Zea mays ZEAMMB73_Zm00001d035037 (Fructokinase-2)

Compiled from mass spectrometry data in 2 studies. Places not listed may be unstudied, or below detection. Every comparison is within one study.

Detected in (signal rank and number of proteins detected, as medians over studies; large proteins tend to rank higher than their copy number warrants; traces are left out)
embryo; no. 98 of 1700 (1 study)
callus; no. 280 of 1400 (1 study)

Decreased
callus induced in culture from immature zygotic embryos of maize Tuxpeño VS-535 vs immature zygotic embryos of maize Tuxpeño VS-535 | callus induced from immature embryo (one month) vs immature embryo | 2x (n=3)
mature zygotic embryos of maize Tuxpeño VS-535 vs immature zygotic embryos of maize Tuxpeño VS-535 | mature embryo vs immature embryo | 3.1x (n=3)
roots of greenhouse-grown maize plants inoculated with Andropogon virginicus soil rhizobiota | drought (40% field capacity) vs ambient moisture (80% field capacity), both with autoclaved inoculum | 1.6x (n=3)